Uridine-cytidine kinase (UCKL1), Sus scrofa [A0A287B8Z0]

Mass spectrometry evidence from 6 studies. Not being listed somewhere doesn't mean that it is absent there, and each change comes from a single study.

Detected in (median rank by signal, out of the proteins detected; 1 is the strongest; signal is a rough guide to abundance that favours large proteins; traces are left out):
skeletal muscle	rank 650 of 3000 (1 study)
pituitary gland	rank 2000 of 6400 (1 study)
cerebral cortex	rank 2600 of 4600 (1 study)
pancreas	rank 3400 of 6000 (1 study)
longissimus dorsi muscle	rank 3400 of 5100 (1 study)
anterior pituitary cells	rank 3900 of 6400 (1 study)